**MAPKAPK3 (MAPK activated protein kinase 3), Sus scrofa**

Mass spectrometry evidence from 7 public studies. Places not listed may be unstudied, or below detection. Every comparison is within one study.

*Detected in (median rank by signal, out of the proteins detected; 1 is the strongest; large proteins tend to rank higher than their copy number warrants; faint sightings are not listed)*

right ventricle	no. 1700 of 5000 (1 study)
left ventricle	no. 1900 of 5000 (1 study)
left atrium	no. 2200 of 5200 (1 study)
right atrium	no. 2200 of 5200 (1 study)
pancreas	no. 3400 of 6500 (2 studies, 3100 to 3700)
granulosa cells	no. 2800 of 4300 (1 study)
pancreatic ductal organoids	no. 4100 of 8300 (1 study)
liver	no. 3600 of 5600 (1 study)
lung	no. 3800 of 6100 (1 study)